aatf-1 (AATF homolog), Caenorhabditis elegans

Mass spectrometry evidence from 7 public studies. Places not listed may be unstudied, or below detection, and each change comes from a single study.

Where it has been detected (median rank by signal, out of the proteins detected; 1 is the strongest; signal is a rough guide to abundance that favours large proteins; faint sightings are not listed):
gonad	#1100 of 2500 (1 study)
whole animal	#2200 of 5500 (2 studies, 2100 to 2300)
whole organism	#3000 of 5200 (2 studies, 2900 to 3000)
young adult	#3100 of 4900 (1 study)

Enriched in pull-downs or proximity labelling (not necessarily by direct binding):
DAF-16::TurboID pull-down vs control line pull-down, wild-type background — streptavidin pull-downs of biotinylated proteins from whole Caenorhabditis elegans animals — 270× (n=3)
DAF-16::TurboID pull-down in daf-2(e1370) vs control line pull-down — streptavidin pull-downs of biotinylated proteins from whole Caenorhabditis elegans animals — 870× (n=3)

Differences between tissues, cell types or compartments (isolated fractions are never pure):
gonad vs intestine, tissue pooled from five worms — Caenorhabditis elegans — 5.9× higher (n=4)